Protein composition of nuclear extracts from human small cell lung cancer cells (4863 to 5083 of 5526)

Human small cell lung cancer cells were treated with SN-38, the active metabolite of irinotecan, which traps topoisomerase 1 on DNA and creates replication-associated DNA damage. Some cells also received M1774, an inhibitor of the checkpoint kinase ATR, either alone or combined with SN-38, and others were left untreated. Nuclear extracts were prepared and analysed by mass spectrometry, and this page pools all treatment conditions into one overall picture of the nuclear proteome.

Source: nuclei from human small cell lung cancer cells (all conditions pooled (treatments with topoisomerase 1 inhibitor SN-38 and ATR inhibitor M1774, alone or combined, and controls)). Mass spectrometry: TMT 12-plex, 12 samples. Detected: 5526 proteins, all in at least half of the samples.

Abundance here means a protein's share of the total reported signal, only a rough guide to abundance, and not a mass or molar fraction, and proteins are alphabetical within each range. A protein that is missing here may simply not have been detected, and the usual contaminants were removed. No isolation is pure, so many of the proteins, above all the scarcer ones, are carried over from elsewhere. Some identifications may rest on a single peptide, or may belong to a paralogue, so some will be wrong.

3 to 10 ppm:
gene	usual location
ABCC4	basolateral cell membrane and apical cell membrane
ABHD6	late endosome membrane and lysosome
ACAD10	
ADCY3	cell membrane and cytoplasm
ADIRF	nucleus
AGO2	cytoplasm and p-body
ALMS1	cytoplasm and cytoskeleton
AMER2	cell membrane
AMFR	endoplasmic reticulum
AMZ2	
ANK3	cytoplasm and cytoskeleton
APLP2	cell membrane and nucleus
APOOL	mitochondrion
ARHGAP21	Golgi and cell junction
ARMCX2	mitochondrion
ARX	nucleus
ASCC2	nucleus
ATF7	nucleus and nucleoplasm
ATP13A4	early endosome membrane and late endosome membrane
ATP5MC1	mitochondrion
ATP6V0A2	cell membrane and endosome membrane
ATXN3	nucleus and lysosome
BAIAP2	cytoplasm and membrane
BARD1	nucleus
BARX1	nucleus
BCAS3	nucleus and cytoplasm
BHLHA15	nucleus
BMERB1	
BORCS7	lysosome
BRCC3	nucleus and cytoplasm
BRWD1	cytoplasm and nucleus
C1orf198	cytoplasm
CALCOCO2	cytoplasm and perinuclear region
CCDC59	nucleus
CCNH	nucleus
CDC37L1	cytoplasm
CDC7	nucleus
CERS2	endoplasmic reticulum
CHCHD10	mitochondrion
CNMD	secreted and extracellular space
CNOT6	cytoplasm and nucleus
COPRS	nucleus
CRAMP1	nucleus
CYTH2	cell membrane and cytoplasm
DCP1A	cytoplasm and p-body
DDX11	nucleus and nucleolus
DHPS	
DHRS4	peroxisome and nucleus
DIS3L	cytoplasm
DLG4	cell membrane and postsynaptic density
DNAJC12	cytoplasm
DNAJC14	endoplasmic reticulum
DNAJC27	nucleus
DNASE2	lysosome
DOCK10	nucleus and cytoplasm
DONSON	nucleus
DOP1A	Golgi
DYM	cytoplasm and Golgi
EIF4EBP2	cytoplasm and nucleus
EP300	cytoplasm and nucleus
ERN1	endoplasmic reticulum
EVC	cell membrane and cytoplasm
FAM169A	nucleus
FAM76A	
FBXO38	cytoplasm and cytosol
FLCN	lysosome and cytoplasm
FZD1	cell membrane
GALNT3	Golgi
GMEB1	nucleus and cytoplasm
GMIP	
GPAM	mitochondrion
GPR12	cell membrane
GRAMD1A	endoplasmic reticulum and cell membrane
GSTM4	cytoplasm
HDDC2	
HECA	
HECTD3	cytoplasm and perinuclear region
HNF4A	nucleus
HOXA7	nucleus
HROB	nucleus and chromosome
IFT140	cytoplasm and cytoskeleton
INSR	cell membrane and late endosome
IQSEC1	cytoplasm and nucleus
ITPRID2	cytoplasm
KANSL2	nucleus and mitochondrion
KCMF1	cytoplasm and late endosome
KCNAB2	cytoplasm and membrane
KDM5A	nucleus and nucleolus
KIF24	cytoplasm and cytoskeleton
KIFAP3	
KMT5B	nucleus and chromosome
KRIT1	cytoplasm and cytoskeleton
LMO3	
LRSAM1	cytoplasm
LYRM1	nucleus
MAGT1	cell membrane and endoplasmic reticulum
MAP2K2	cytoplasm and membrane
MED29	nucleus
MFNG	Golgi
MGMT	nucleus
MIER1	nucleus and cytoplasm
MLLT10	nucleus
MPV17L2	membrane and mitochondrion
MRPS12	mitochondrion
MT3	
MTR	cytoplasm
MTURN	cytoplasm
MYH15	cytoplasm and myofibril
MYL6B	
NAA16	
NAB1	nucleus
NCALD	
NDUFC2	mitochondrion
NFKBIE	cytoplasm
NUDT14	cytoplasm
NXN	cytoplasm and cytosol
OBSL1	cytoplasm and cytoskeleton
ORC1	nucleus
OSBPL11	late endosome membrane and Golgi
OSTF1	cytoplasm
PALD1	cytoplasm and cytosol
PANK4	cytoplasm
PBXIP1	cytoplasm and cytoskeleton
PEDS1	endoplasmic reticulum
PEF1	cytoplasm and endoplasmic reticulum
PEX11B	peroxisome
PEX13	peroxisome
PEX16	peroxisome
PGM3	
PHLDB1	
PIAS4	nucleus and pml body
PIK3CB	cytoplasm and nucleus
PLCXD1	cytoplasm
PLEKHH1	
PLPBP	
PLSCR1	cell membrane and nucleus
PNMA1	nucleus and nucleolus
POU2F2	cytoplasm and nucleus
PPM1L	membrane
PPP2R1B	
PPP3R1	cytoplasm and cytosol
PRPF18	nucleus
PRUNE1	cytoplasm and nucleus
RAB11A	cell membrane and endosome membrane
RAB5IF	endoplasmic reticulum and mitochondrion
RAC3	cytoplasm and endomembrane system
RASEF	cytoplasm and perinuclear region
REEP1	membrane and mitochondrion
REEP4	endoplasmic reticulum
RGS10	cytoplasm and cytosol
RHBDD2	Golgi
RNF214	
RNPC3	nucleus
RORA	nucleus
RPP25	nucleus and nucleolus
RPP40	nucleus and nucleolus
RSAD1	mitochondrion
SCAMP2	Golgi and recycling endosome membrane
SEC23IP	cytoplasmic vesicle and copii-coated vesicle membrane
SELENOT	endoplasmic reticulum
SESTD1	
SH3BGRL2	nucleus
SIMC1	nucleus and pml body
SLAIN2	cytoplasm and cytoskeleton
SLC12A2	basolateral cell membrane
SLC37A4	endoplasmic reticulum
SLC7A11	cell membrane and cell projection
SLITRK6	cell membrane
SMIM11	membrane
SMOC2	secreted and extracellular space
SMPDL3B	secreted and cell membrane
SNAPC2	nucleus
SOWAHA	
SPTY2D1	nucleus and nucleolus
STMN2	cytoplasm and perinuclear region
STRA6	cell membrane
SWI5	nucleus
SZRD1	
TAF11	nucleus
TAF12	nucleus
TAF13	nucleus
TEC	cytoplasm and cell membrane
TES	cytoplasm and cell junction
TIGD7	nucleus
TJAP1	Golgi and cell junction
TJP1	cell membrane and cell junction
TLCD3A	cell membrane
TMEM160	mitochondrion
TMEM259	endoplasmic reticulum
TMEM68	endoplasmic reticulum
TNS3	cell junction and focal adhesion
TOM1	cytoplasm and endosome membrane
TPBG	cell membrane
TPPP	Golgi and cytoplasm
TPRN	cell projection and stereocilium
TRAPPC12	endoplasmic reticulum and nucleus
TRIM37	chromosome and cytoplasm
TRMT2B	mitochondrion
TRUB1	nucleus and cytoplasm
TTC39B	
TTI2	
TTYH3	cell membrane
TXNL4B	nucleus
UBAC1	cytoplasm
UBAC2	endoplasmic reticulum
UBE2J1	endoplasmic reticulum
UGDH	
UNK	cytoplasm
UST	Golgi
WDFY1	early endosome
WDR47	cytoplasm and cytoskeleton
XXYLT1	endoplasmic reticulum
ZFAND6	cytoplasm
ZKSCAN8	nucleus
ZNF436	nucleus
ZNF438	nucleus
ZNF629	nucleus
ZNF653	nucleus
ZNF705B	nucleus
ZNF740	nucleus
ZNRF2	endosome membrane and lysosome